# ATP11C Phospholipid-transporting ATPase in Gallus gallus

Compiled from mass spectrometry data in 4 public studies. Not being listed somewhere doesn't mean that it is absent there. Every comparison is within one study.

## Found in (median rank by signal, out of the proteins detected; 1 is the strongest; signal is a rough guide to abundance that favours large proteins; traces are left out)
skeletal muscle: rank 410 of 1000 (1 study)
liver: rank 1900 of 5300 (1 study)
bursa of Fabricius (Gallus gallus with Reticuloendotheliosis virus): rank 2200 of 5600 (1 study)

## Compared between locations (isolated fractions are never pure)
Gallus gallus embryo cells | migrasomes (collagen) vs cell body | 2.6× higher (n=3)
Gallus gallus embryo cells | migrasomes (trypsin) vs cell body | 2.3× higher (n=2)